Protein abundance in whole fragments of brown-morph Pocillopora verrucosa coral from the Red Sea [1-292 of 5843]

Branch tips of brown-coloured colonies of the reef-building coral Pocillopora verrucosa were collected by divers from several central Red Sea reefs. Each whole fragment, including skeleton, tissue and symbionts, was ground in liquid nitrogen, and proteins were recovered from the pellet left after lipid and metabolite extraction. Peptides were matched only against the coral's own predicted proteins, so proteins of the algal symbionts and bacteria are not represented. Coral colour comes largely from host GFP-like fluorescent proteins and chromoproteins together with pigments of the symbiotic algae.

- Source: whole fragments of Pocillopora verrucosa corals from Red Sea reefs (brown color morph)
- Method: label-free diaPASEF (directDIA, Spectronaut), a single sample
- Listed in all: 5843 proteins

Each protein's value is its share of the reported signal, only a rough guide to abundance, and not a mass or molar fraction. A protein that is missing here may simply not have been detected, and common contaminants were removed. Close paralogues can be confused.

rank	gene_or_accession	name	share (%)
1	Pver_g23689.t1	Histone H4	2.8
2	Pver_g1079.t1	Metalloproteinase inhibitor 3	1.6
3	Pver_g25712.t1	GFP-like fluorescent chromoprotein amFP486	1.2
4	Pver_g26273.t1	Histone H3	1.2
5	Pver_g1801.t1	Histone H1.0 (Histone H1') (Histone H1(0)) (MyD196)	1.1
6	Pver_g15126.t2	GFP-like fluorescent chromoprotein amFP486	0.92
7	Pver_g25634.t1	Actin, cytoplasmic	0.83
8	Pver_g1104.t1	Myosin heavy chain, striated muscle	0.83
9	Pver_g1872.t1	Polyubiquitin-C	0.81
10	Pver_g7722.t1	Collagen alpha-2(I) chain (Alpha-2 type I collagen)	0.81
11	Pver_g2640.t1	Synaptotagmin-1 (Synaptotagmin I) (p65)	0.8
12	Pver_g1821.t1	Neuronal pentraxin-2 (NP2) (Neuronal pentraxin II) (NP-II)	0.79
13	Pver_g12844.t1	Actin, muscle	0.75
14	Pver_g14486.t1	Cystatin-B (Stefin-B)	0.66
15	Pver_g10398.t1	Peptidyl-prolyl cis-trans isomerase (PPIase) (EC 5.2.1.8) (Cyclophilin) (Cyclosporin A-binding protein) (Rotamase)	0.65
16	Pver_g7565.t1	Histone H3	0.6
17	Pver_g7519.t1	Rab-like protein 2A	0.59
18	Pver_g17176.t1	Histone H2A.V (H2A.F/Z)	0.55
19	Pver_g10338.t1	Elongation factor 1-alpha 2 (EF-1-alpha-2) (Eukaryotic elongation factor 1 A-2) (eEF1A-2) (Statin-S1)	0.54
20	Pver_g2740.t1	Reticulocalbin-3 (EF-hand calcium-binding protein RLP49)	0.53
21	Pver_g3023.t1	Uncharacterized protein	0.5
22	Pver_g7248.t1	Golgi-associated plant pathogenesis-related protein 1 (GAPR-1) (Golgi-associated PR-1 protein) (Glioma pathogenesis-related protein 2) (GliPR 2)	0.47
23	Pver_g10483.t1	EF-hand domain-containing protein D2 (Swiprosin-1)	0.44
24	Pver_g7569.t1	Histone H3	0.43
25	Pver_g4009.t1	Collagen alpha-2(I) chain (Alpha-2 type I collagen)	0.41
26	Pver_g10784.t1	Apolipoprotein D (Apo-D) (ApoD)	0.4
27	Pver_g19649.t1	Uncharacterized protein	0.39
28	Pver_g19258.t1	Phospholipase A2 A2-actitoxin-Cgg2a (A2-AITX-Cgg2a) (EC 3.1.1.4) (CgPLA2) (Phosphatidylcholine 2-acylhydrolase)	0.38
29	Pver_g11902.t1	Uncharacterized protein	0.37
30	Pver_g17305.t1	Histone H3	0.33
31	Pver_g6586.t1	Collagen alpha-1(II) chain (Alpha-1 type II collagen)	0.31
32	Pver_g13148.t1	Heat shock cognate 71 kDa protein (Heat shock 70 kDa protein 8)	0.3
33	Pver_g12318.t1	Melanotransferrin (Membrane-bound transferrin-like protein p97) (MTf) (CD antigen CD228)	0.28
34	Pver_g12656.t1		0.28
35	Pver_g25928.t1	10 kDa heat shock protein, mitochondrial (Hsp10) (10 kDa chaperonin) (Chaperonin 10) (CPN10)	0.28
36	Pver_g3024.t2	Uncharacterized protein	0.27
37	Pver_g5177.t1		0.27
38	Pver_g8579.t1	Carbonic anhydrase 2 (EC 4.2.1.1) (Carbonate dehydratase II) (Carbonic anhydrase II) (CA-II)	0.26
39	Pver_g11684.t1	GFP-like fluorescent chromoprotein amFP486	0.26
40	Pver_g19921.t1	Uncharacterized protein	0.25
41	Pver_g2242.t1	40S ribosomal protein S25	0.25
42	Pver_g23400.t1	Uncharacterized protein	0.24
43	Pver_g5431.t1	Uncharacterized protein	0.23
44	Pver_g1030.t2	Collagen alpha-4(VI) chain	0.23
45	Pver_g17423.t2	Voltage-dependent anion-selective channel protein 2 (VDAC-2) (Outer mitochondrial membrane protein porin 2)	0.23
46	Pver_g7331.t2	Carbonic anhydrase 1 (EC 4.2.1.1) (Carbonate dehydratase I) (Carbonic anhydrase I) (CA-I)	0.22
47	Pver_g11090.t1	Polycystic kidney disease protein 1-like 2 (PC1-like 2 protein) (Polycystin-1L2)	0.22
48	Pver_g9226.t1	Guanine nucleotide-binding protein G(I)/G(S)/G(O) subunit gamma-8 (Gamma-9)	0.21
49	Pver_g6748.t1	Carbonic anhydrase 2 (EC 4.2.1.1) (Carbonate dehydratase II) (Carbonic anhydrase C) (CAC) (Carbonic anhydrase II) (CA-II)	0.21
50	Pver_g5438.t1	Malate dehydrogenase, mitochondrial (EC 1.1.1.37)	0.21
51	Pver_g3406.t1	TNF receptor-associated factor 4 (Cysteine-rich motif associated to RING and Traf domains protein 1)	0.21
52	Pver_g1479.t1	Heat shock cognate 71 kDa protein (Heat shock 70 kDa protein 8)	0.21
53	Pver_g13697.t1	Beta-2 adrenergic receptor (Beta-2 adrenoreceptor) (Beta-2 adrenoceptor)	0.21
54	Pver_g4797.t2	Heterogeneous nuclear ribonucleoprotein K (hnRNP K)	0.2
55	Pver_g16064.t2	Protein lin-7 homolog C (Lin-7C) (Mammalian lin-seven protein 3) (MALS-3) (Vertebrate lin-7 homolog 3) (Veli-3)	0.2
56	Pver_g769.t1	Cystatin domain-containing protein	0.2
57	Pver_g1879.t1	Sushi, von Willebrand factor type A, EGF and pentraxin domain-containing protein 1	0.2
58	Pver_g8611.t1	GFP-like fluorescent chromoprotein amFP486	0.2
59	Pver_g25775.t1	Melanotransferrin (Melanoma-associated antigen p97) (CD antigen CD228)	0.2
60	Pver_g4504.t1	Chymotrypsinogen B2 (EC 3.4.21.1)	0.2
61	Pver_g18443.t1	Melanotransferrin (Membrane-bound transferrin-like protein p97) (CD antigen CD228)	0.19
62	Pver_g18952.t1	40S ribosomal protein S14 (Small ribosomal subunit protein uS11)	0.18
63	Pver_g23075.t1	Collagen alpha-1(XXVII) chain B	0.18
64	Pver_g9418.t1	UV excision repair protein RAD23 homolog A (HR23A) (mHR23A)	0.18
65	Pver_g2109.t2	SCO-spondin	0.18
66	Pver_g2856.t1		0.17
67	Pver_g12804.t1	NPC intracellular cholesterol transporter 2 (Epididymal secretory protein E1) (mE1) (Niemann Pick type C2 protein homolog)	0.17
68	Pver_g6378.t1	CUB and sushi domain-containing protein 1 (CUB and sushi multiple domains protein 1)	0.17
69	Pver_g14154.t2	40S ribosomal protein S16	0.17
70	Pver_g15788.t1	60S ribosomal protein L13	0.17
71	Pver_g26585.t1	Uncharacterized protein	0.16
72	Pver_g23237.t2		0.16
73	Pver_g9484.t2	Glyceraldehyde-3-phosphate dehydrogenase (GAPDH) (EC 1.2.1.12) (Peptidyl-cysteine S-nitrosylase GAPDH) (EC 2.6.99.-)	0.16
74	Pver_g17169.t1		0.16
75	Pver_g4557.t1	60S ribosomal protein L35	0.16
76	Pver_g168.t2	2-iminobutanoate/2-iminopropanoate deaminase (EC 3.5.99.10) (Translation inhibitor L-PSP ribonuclease) (EC 3.1.-.-)	0.16
77	Pver_g12890.t1	Collagen alpha-1(XII) chain	0.16
78	Pver_g11894.t1	Thymosin beta-12	0.16
79	Pver_g3098.t1	Ras-related protein Rab-11A (Rab-11)	0.16
80	Pver_g12400.t1	Uncharacterized protein	0.15
81	Pver_g11042.t1	Ectin	0.15
82	Pver_g26271.t1	Histone H3	0.15
83	Pver_g4839.t1	DAZ-associated protein 1 (Deleted in azoospermia-associated protein 1)	0.15
84	Pver_g9526.t1	Adenylyl cyclase-associated protein 1 (CAP 1)	0.15
85	Pver_g14865.t2	Peroxidasin homolog (EC 1.11.1.7) (Melanoma-associated antigen MG50) (Vascular peroxidase 1) (p53-responsive gene 2 protein)	0.15
86	Pver_g11779.t1	Reticulocyte-binding protein 2 homolog a	0.14
87	Pver_g6588.t2	Conodipine-M alpha chain (EC 3.1.1.4) (Phosphatidylcholine 2-acylhydrolase) (Phospholipase A2) (PLA2)	0.14
88	Pver_g7499.t1	Protein transport protein Sec61 subunit beta	0.14
89	Pver_novel_model_500_5de57afd	NPC intracellular cholesterol transporter 2 (Epididymal secretory protein E1) (mE1) (Niemann Pick type C2 protein homolog)	0.14
90	Pver_g3579.t1	Dual specificity protein kinase shkA (EC 2.7.11.1) (SH2 domain-containing protein 1) (SH2 domain-containing protein A)	0.14
91	Pver_g16440.t1	Filamin-C (FLN-C) (ABP-280-like protein) (ABP-L) (Actin-binding-like protein) (Filamin-2) (Gamma-filamin)	0.13
92	Pver_g7852.t1	Cathepsin Z (EC 3.4.18.1)	0.13
93	Pver_g12803.t3	40S ribosomal protein S19	0.13
94	Pver_g3815.t1	ZP domain-containing protein	0.13
95	Pver_g16357.t1	Aly/REF export factor 2 (Alyref) (RNA and export factor-binding protein 2)	0.13
96	Pver_g3375.t1	Transgelin (25 kDa F-actin-binding protein) (Smooth muscle protein 22-alpha) (SM22-alpha)	0.13
97	Pver_g7229.t1	Cytochrome c oxidase subunit 4 isoform 2, mitochondrial (EC 1.9.3.1) (Cytochrome c oxidase subunit IV isoform 2) (COX IV-2)	0.12
98	Pver_g13732.t1		0.12
99	Pver_g195.t1	TATA-binding protein-associated factor 2N (68 kDa TATA-binding protein-associated factor) (TAF(II)68) (TAFII68) (RNA-binding protein 56)	0.12
100	Pver_g13040.t1	Collagen alpha-3(V) chain	0.12
101	Pver_g8719.t1	Netrin receptor UNC5C (Protein unc-5 homolog 3) (cUNC-5H3) (Protein unc-5 homolog C)	0.12
102	Pver_g7715.t1	Collagen alpha-1(XXVII) chain B	0.12
103	Pver_g15353.t1	Calretinin (CR)	0.12
104	Pver_g750.t2	von Willebrand factor A domain-containing protein 3A	0.12
105	Pver_g17975.t1	Chitinase domain-containing protein 1	0.12
106	Pver_g9921.t1	Multiple epidermal growth factor-like domains protein 6 (Multiple EGF-like domains protein 6) (Epidermal growth factor-like protein 3) (EGF-like protein 3)	0.11
107	Pver_g14896.t1		0.11
108	Pver_g3265.t1	Fibronectin type III domain-containing protein (Neuroglian-like protein)	0.11
109	Pver_g9895.t1	Cubilin	0.11
110	Pver_g11829.t1	Core histone macro-H2A.1 (Histone macroH2A1) (mH2A1) (H2A.y) (H2A/y)	0.11
111	Pver_g11961.t1	CUB and peptidase domain-containing protein 1	0.11
112	Pver_g3814.t1	ZP domain-containing protein	0.11
113	Pver_g25825.t1	Endoplasmin (Heat shock 108 kDa protein) (HSP 108) (HSP108) (Heat shock protein 90 kDa beta member 1) (Transferrin-binding protein)	0.11
114	Pver_g12535.t1	60S ribosomal protein L23a (Large ribosomal subunit protein uL23)	0.11
115	Pver_g25663.t1	Tropomodulin-3 (Ubiquitous tropomodulin) (U-Tmod)	0.11
116	Pver_g18522.t1	CUB and peptidase domain-containing protein 2	0.11
117	Pver_g2399.t1	EF-hand domain-containing protein	0.11
118	Pver_g14106.t1	SH3 domain-binding glutamic acid-rich-like protein 3	0.11
119	Pver_g7716.t1	Collagen alpha-2(I) chain (Alpha-2 type I collagen)	0.11
120	Pver_g4999.t1	Protein PRY1 (Pathogenesis-related protein 1)	0.11
121	Pver_g15831.t1_g15832.t1	PDZ and LIM domain protein Zasp (Z band alternatively spliced PDZ-motif protein)	0.11
122	Pver_g17214.t1	Ubiquitin-conjugating enzyme E2 variant 1 (UEV-1) (CROC-1)	0.11
123	Pver_g10415.t1	Uncharacterized protein	0.1
124	Pver_g86.t1	Mammalian ependymin-related protein 1 (MERP-1)	0.1
125	Pver_g13180.t1	Disks large homolog 1	0.1
126	Pver_g11122.t2	40S ribosomal protein S10	0.1
127	Pver_g12550.t1	Serine/threonine-protein kinase pdik1l-A (EC 2.7.11.1)	0.1
128	Pver_g17352.t1	Uncharacterized protein	0.1
129	Pver_g1245.t1	Peptidyl-prolyl cis-trans isomerase A (PPIase A) (EC 5.2.1.8) (Cyclophilin A) (Cyclosporin A-binding protein) (Rotamase A)	0.1
130	Pver_g556.t1	Uncharacterized protein	0.1
131	Pver_g7815.t2	Probable RNA-directed DNA polymerase from transposon BS (EC 2.7.7.49) (Reverse transcriptase)	0.099
132	Pver_g7141.t1	Uncharacterized protein	0.098
133	Pver_g16171.t1	Collagenase 3 (EC 3.4.24.-) (Matrix metalloproteinase-13) (MMP-13)	0.098
134	Pver_g5338.t1	Cytochrome c	0.097
135	Pver_g18112.t1	Cytochrome c oxidase subunit 7A-related protein, mitochondrial (Cytochrome c oxidase subunit VIIa-related protein)	0.097
136	Pver_g4003.t1	40S ribosomal protein S13 (Small ribosomal subunit protein uS15)	0.097
137	Pver_g15441.t2		0.096
138	Pver_g1174.t3	EF-hand domain-containing protein	0.095
139	Pver_g17692.t1	Cubilin	0.093
140	Pver_g11221.t1	29 kDa ribonucleoprotein, chloroplastic (RNA-binding protein CP29A) (RNA-binding protein cp29)	0.093
141	Pver_g8526.t1	V-type proton ATPase subunit S1 (Vacuolar H(+) ATPase AC45 accessory subunit)	0.093
142	Pver_g7575.t1	Small nuclear ribonucleoprotein Sm D3 (Sm-D3) (snRNP core protein D3)	0.091
143	Pver_g9640.t1	Death-associated protein 1 (DAP-1)	0.09
144	Pver_g1147.t2	Ras-related protein Rab-1A (YPT1-related protein)	0.09
145	Pver_g9423.t1	Calreticulin (CRP55) (Calregulin) (Endoplasmic reticulum resident protein 60) (ERp60) (HACBP)	0.09
146	Pver_g12090.t1	SLIT-ROBO Rho GTPase-activating protein 1 (srGAP1) (Rho GTPase-activating protein 13)	0.09
147	Pver_g14146.t1	ZP domain-containing protein	0.089
148	Pver_g18080.t1	Heterogeneous nuclear ribonucleoprotein A2 homolog 2 (hnRNP A2(B))	0.089
149	Pver_g23283.t1	Endophilin-B1 (SH3 domain-containing GRB2-like protein B1)	0.089
150	Pver_g5370.t1	Tenascin-X (TN-X) (Hexabrachion-like protein)	0.088
151	Pver_g18590.t1		0.088
152	Pver_g3402.t1	RNA-binding protein Musashi homolog Rbp6	0.087
153	Pver_g3055.t1		0.087
154	Pver_g18634.t1	Endonuclease_NS domain-containing protein	0.086
155	Pver_g17562.t1	Ras-related protein rab7	0.086
156	Pver_g414.t1	60S ribosomal protein L34 (Large ribosomal subunit protein eL34)	0.086
157	Pver_g11360.t1	Eukaryotic translation initiation factor 5A-1 (eIF-5A-1) (eIF-5A1) (Eukaryotic initiation factor 5A isoform 1) (eIF-5A) (Rev-binding factor) (eIF-4D)	0.086
158	Pver_g16391.t1	Spondin-2 (Mindin)	0.085
159	Pver_g26007.t1		0.085
160	Pver_g15814.t1	Stress-70 protein, mitochondrial (75 kDa glucose-regulated protein) (GRP-75) (Heat shock 70 kDa protein 9)	0.085
161	Pver_g9894.t1	Cubilin (Intrinsic factor-cobalamin receptor)	0.084
162	Pver_g14323.t1	Oncoprotein-induced transcript 3 protein (Liver-specific zona pellucida domain-containing protein)	0.084
163	Pver_g11071.t1	D-inositol 3-phosphate glycosyltransferase	0.084
164	Pver_g25662.t1	Tight junction protein ZO-1 (Tight junction protein 1) (Zona occludens protein 1) (Zonula occludens protein 1)	0.084
165	Pver_g14302.t1	Threonine-rich protein	0.083
166	Pver_g18249.t1	Quinone oxidoreductase (EC 1.6.5.5) (NADPH:quinone reductase)	0.083
167	Pver_g1440.t1	60S ribosomal protein L8	0.083
168	Pver_g15316.t1	40S ribosomal protein S18	0.083
169	Pver_g72.t1	40S ribosomal protein S7 (40S ribosomal protein S8)	0.082
170	Pver_g11309.t1	60S ribosomal protein L11	0.082
171	Pver_g13225.t1	Uncharacterized protein	0.081
172	Pver_g23001.t1		0.08
173	Pver_g7400.t1	Serine/arginine-rich splicing factor 2 (Protein PR264) (Splicing component, 35 kDa) (Splicing factor SC35) (SC-35) (Splicing factor, arginine/serine-rich 2)	0.08
174	Pver_g2108.t1	ATP synthase subunit beta, mitochondrial (EC 7.1.2.2)	0.08
175	Pver_g609.t1	Ras-like protein RAS2	0.08
176	Pver_g19705.t1	Extracellular protease (EC 3.4.24.-)	0.08
177	Pver_g8903.t1	Probable small nuclear ribonucleoprotein G (snRNP-G) (Sm protein G) (Sm-G) (SmG)	0.08
178	Pver_g15426.t1		0.079
179	Pver_g25689.t1.1.5de5cb62	Costars family protein v1g158749	0.079
180	Pver_g11915.t1	LLGL scribble cell polarity complex component 2 (Lethal(2) giant larvae protein homolog 2)	0.079
181	Pver_g15941.t1	Gelsolin-like protein 2 (Actin-modulator) (EWAM-P2)	0.078
182	Pver_g5352.t1	Mechanosensory protein 2	0.077
183	Pver_g18752.t2	Kelch-like protein 12	0.077
184	Pver_g13079.t1	Uncharacterized protein	0.077
185	Pver_g8105.t1	Myosin heavy chain, striated muscle	0.077
186	Pver_g16937.t1	60S ribosomal protein L4-1 (L1)	0.076
187	Pver_g13378.t1	Thioredoxin (Trx)	0.076
188	Pver_g12727.t1	Signal peptide, CUB and EGF-like domain-containing protein 2 (Protein CEGP1) (Scube/You)	0.075
189	Pver_g3539.t1	Migration and invasion enhancer 1	0.075
190	Pver_g14835.t1	Uncharacterized protein	0.074
191	Pver_g15039.t1	Tetraspanin-7 (Tspan-7) (Transmembrane 4 superfamily member 2) (CD antigen CD231)	0.074
192	Pver_g20782.t1	Histidine triad nucleotide-binding protein 2, mitochondrial (HINT-2) (EC 3.-.-.-) (HINT-3)	0.074
193	Pver_g9514.t1	Uncharacterized protein	0.074
194	Pver_g4733.t1	Collagen alpha-1(IV) chain	0.074
195	Pver_g7801.t1	RuvB-like 2 (EC 3.6.4.12) (Reptin)	0.073
196	Pver_g8149.t1	Neural cell adhesion molecule 2 (N-CAM-2) (NCAM-2)	0.073
197	Pver_g12204.t1	40S ribosomal protein S3a	0.073
198	Pver_split_gene_g8385-g8385.t1-m324		0.072
199	Pver_g10209.t1	Collagen alpha-1(XII) chain (Fibrochimerin)	0.072
200	Pver_g729.t1	Poly(U)-specific endoribonuclease homolog (EC 3.1.-.-) (Protein endoU) (Uridylate-specific endoribonuclease homolog)	0.072
201	Pver_novel_model_56_5de57afd	PA2c domain-containing protein	0.071
202	Pver_g7469.t1	E3 SUMO-protein ligase RanBP2 (EC 2.3.2.-) (Ran-binding protein 2) (RanBP2)	0.071
203	Pver_g9605.t1	Alpha-adducin (Erythrocyte adducin subunit alpha)	0.07
204	Pver_g5070.t1	Eukaryotic translation initiation factor 1 (eIF1) (A121) (Protein translation factor SUI1 homolog) (Sui1iso1)	0.07
205	Pver_g11631.t1		0.069
206	Pver_g23462.t1	Tumor necrosis factor (Cachectin) (TNF-alpha) (Tumor necrosis factor ligand superfamily member 2) (TNF-a)	0.069
207	Pver_g25696.t1	Uncharacterized protein	0.069
208	Pver_g7957.t1	Uncharacterized protein	0.069
209	Pver_g23185.t2	CUB and peptidase domain-containing protein 1	0.069
210	Pver_g3706.t1	40S ribosomal protein S20 (Small ribosomal subunit protein uS10)	0.069
211	Pver_g3462.t1	Rootletin (Ciliary rootlet coiled-coil protein)	0.068
212	Pver_g7433.t2	Profilin	0.068
213	Pver_g102.t2	40S ribosomal protein S15Aa	0.068
214	Pver_g3682.t1	Catenin alpha-1	0.067
215	Pver_g26016.t1	60S ribosomal protein L14	0.067
216	Pver_g3069.t1	60S ribosomal protein L32	0.067
217	Pver_g11197.t1	Cathepsin L (EC 3.4.22.15) (Cysteine proteinase 1)	0.067
218	Pver_g10212.t1	Uncharacterized protein	0.067
219	Pver_g10443.t1	Uncharacterized protein	0.066
220	Pver_g158.t1	Band 4.1-like protein 2 (Generally expressed protein 4.1) (4.1G)	0.066
221	Pver_g2886.t1	Transketolase-like protein 2 (EC 2.2.1.1)	0.066
222	Pver_g3264.t1	Titin (EC 2.7.11.1) (Connectin) (Rhabdomyosarcoma antigen MU-RMS-40.14)	0.065
223	Pver_g8147.t1	Neural cell adhesion molecule 2 (N-CAM-2) (NCAM-2) (Neural cell adhesion molecule RB-8) (R4B12)	0.065
224	Pver_g342.t1	Protein PRY1 (Pathogenesis-related protein 1)	0.065
225	Pver_g4040.t2	Collagen alpha-1(XXVII) chain B	0.065
226	Pver_g17376.t1	Extended synaptotagmin-2 (E-Syt2) (Chr2Syt)	0.065
227	Pver_g5974.t1	WAP, Kazal, immunoglobulin, Kunitz and NTR domain-containing protein 2	0.065
228	Pver_g6433.t1	Fructose-bisphosphate aldolase C (EC 4.1.2.13) (Brain-type aldolase)	0.064
229	Pver_g4249.t1	40S ribosomal protein S3 (EC 4.2.99.18) (Small ribosomal subunit protein uS3)	0.064
230	Pver_g4577.t1	Protein usf	0.064
231	Pver_g11966.t1	lymphocyte antigen 6E isoform X1	0.063
232	Pver_g1553.t1	UPF0577 protein KIAA1324-like homolog (Estrogen-induced gene 121-like protein) (EIG121L)	0.063
233	Pver_g16785.t1	CDGSH iron-sulfur domain-containing protein 2 homolog	0.063
234	Pver_g9609.t1	KAT8 regulatory NSL complex subunit 3 (NSL complex protein NSL3) (Non-specific lethal 3 homolog)	0.063
235	Pver_g9595.t1	ATP synthase subunit g, mitochondrial (ATPase subunit g) (ATP synthase membrane subunit g)	0.063
236	Pver_g15942.t1	Gelsolin-like protein 2 (Actin-modulator) (EWAM-P2)	0.063
237	Pver_g11220.t1	29 kDa ribonucleoprotein B, chloroplastic (CP29B)	0.063
238	Pver_g26235.t1	Transcription initiation factor TFIID subunit 12 (Transcription initiation factor TFIID 20 kDa subunits) (TAFII-20) (TAFII20)	0.062
239	Pver_g10149.t1	Trifunctional enzyme subunit alpha, mitochondrial (78 kDa gastrin-binding protein) (Monolysocardiolipin acyltransferase) (EC 2.3.1.-) (TP-alpha)	0.062
240	Pver_g3341.t1		0.062
241	Pver_g16968.t1	Riboflavin-binding protein (RBP)	0.062
242	Pver_g10390.t1	Splicing factor 3A subunit 1 (SF3a120)	0.061
243	Pver_g1021.t1	Uncharacterized protein	0.061
244	Pver_g15266.t1	Lysosomal aspartic protease (EC 3.4.23.-)	0.061
245	Pver_g13575.t1	SEA domain-containing protein	0.061
246	Pver_g4639.t1		0.06
247	Pver_g2467.t2		0.06
248	Pver_g13475.t1	Tubulin polymerization-promoting protein family member 3	0.06
249	Pver_g17111.t1	Ras-related protein Rap-1b	0.06
250	Pver_g14128.t1	Mucin-like protein	0.06
251	Pver_g3842.t2	CUB and peptidase domain-containing protein 1	0.06
252	Pver_g14665.t1	V-type proton ATPase subunit G (V-ATPase subunit G) (V-ATPase 13 kDa subunit) (Vacuolar proton pump subunit G)	0.06
253	Pver_g6933.t1		0.06
254	Pver_g12095.t1	Uncharacterized protein	0.06
255	Pver_g4965.t1	Universal stress protein MJ0577 (USP MJ0577)	0.059
256	Pver_g1664.t1	Ras-related protein Rab-11A (Rab-11)	0.059
257	Pver_g16280.t2	Vesicle-associated membrane protein 1 (VAMP-1) (Synaptobrevin-1)	0.059
258	Pver_g5335.t1	Flotillin-1	0.059
259	Pver_g7921.t1	Basigin (CD antigen CD147)	0.058
260	Pver_g11686.t1	GFP-like fluorescent chromoprotein amFP486	0.058
261	Pver_g10783.t1	Apolipoprotein D (Apo-D) (ApoD)	0.058
262	Pver_g10821.t1	Actin-related protein 10 (Actin-related protein 11) (hARP11)	0.058
263	Pver_g13987.t1	Bifunctional glutamate/proline--tRNA ligase (Bifunctional aminoacyl-tRNA synthetase)	0.058
264	Pver_g11850.t1	Golgi-associated plant pathogenesis-related protein 1 (GAPR-1) (Golgi-associated PR-1 protein) (Glioma pathogenesis-related protein 2) (GliPR 2)	0.058
265	Pver_g22873.t1	Protein PRY1 (Pathogenesis-related protein 1)	0.057
266	Pver_g6932.t1	Uncharacterized protein	0.057
267	Pver_g5797.t1	Uncharacterized protein	0.057
268	Pver_g25802.t1	40S ribosomal protein S4	0.056
269	Pver_g7244.t1	Uncharacterized protein	0.056
270	Pver_g328.t1	von Willebrand factor A domain-containing protein 2	0.056
271	Pver_g4168.t1	Uncharacterized protein	0.056
272	Pver_g7021.t1	Serine/arginine-rich splicing factor 4 (Splicing factor, arginine/serine-rich 4)	0.056
273	Pver_g8684.t1		0.056
274	Pver_g17245.t1	Universal stress protein MT2052	0.056
275	Pver_g10201.t1	CUB and peptidase domain-containing protein 1	0.056
276	Pver_g18817.t1	Collagen alpha-1(XXIV) chain	0.055
277	Pver_g17590.t1	IgLON family member 5	0.055
278	Pver_g531.t1	Macrophage receptor MARCO (Macrophage receptor with collagenous structure)	0.055
279	Pver_g4042.t1	Deoxyribonuclease-1 (EC 3.1.21.1) (Deoxyribonuclease I) (DNase I) (Dornase alfa)	0.055
280	Pver_g17844.t1	Protein kinase domain-containing protein	0.055
281	Pver_g15292.t2	Syntaxin-7	0.054
282	Pver_g11627.t1	Homer protein homolog 2 (Homer-2) (Cupidin)	0.054
283	Pver_g7478.t1	Neurocalcin homolog (DrosNCa)	0.054
284	Pver_g5867.t1	Cytochrome c oxidase subunit 5B, mitochondrial (Cytochrome c oxidase polypeptide Vb)	0.054
285	Pver_g9115.t1	MICOS complex subunit Mic10 (Mitochondrial inner membrane organizing system protein 1)	0.054
286	Pver_g8833.t2	Cell division cycle protein 23 homolog (Anaphase-promoting complex subunit 8) (APC8) (Cyclosome subunit 8)	0.054
287	Pver_g10506.t1	Muscle LIM protein Mlp84B	0.054
288	Pver_g2495.t1	Ras GTPase-activating protein-binding protein 1 (G3BP-1) (EC 3.6.4.12) (EC 3.6.4.13) (ATP-dependent DNA/RNA helicase G3BP)	0.054
289	Pver_g11.t1.1.5de5c949	60S ribosomal protein L28	0.053
290	Pver_g17463.t1		0.053
291	Pver_g5001.t1	Ectin	0.053
292	Pver_g14006.t1	Gamma-2-syntrophin (G2SYN) (Syntrophin-5) (SYN5)	0.052

Values are each protein's share of the summed protein intensity in the sample, not absolute amounts. Histones, actins and collagens rank near the top, as do several GFP-like fluorescent proteins related to the cyan protein amFP486, consistent with host pigments being among the most plentiful coral proteins. Several carbonic anhydrases, enzymes tied to calcification and to supplying carbon to the symbionts, are also prominent. Names were assigned by similarity to proteins of other animals, so labels such as 'neuronal' or 'striated muscle' need not describe the protein's role in a coral.